**Oryza sativa OsI_14091 (Uncharacterized protein)**

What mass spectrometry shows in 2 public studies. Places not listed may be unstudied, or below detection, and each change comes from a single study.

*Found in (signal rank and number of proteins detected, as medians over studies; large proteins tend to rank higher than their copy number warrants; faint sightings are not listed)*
  leaf [no. 6300 of 10000 (1 study)]

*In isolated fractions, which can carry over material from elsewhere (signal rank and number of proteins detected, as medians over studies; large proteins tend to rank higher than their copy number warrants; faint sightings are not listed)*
  etiolated seedling, plasma membrane [no. 23 of 1500 (1 study)]
  leaf sheath, plasma membrane [no. 28 of 1900 (1 study)]
  leaf, plasma membrane [no. 34 of 2000 (1 study)]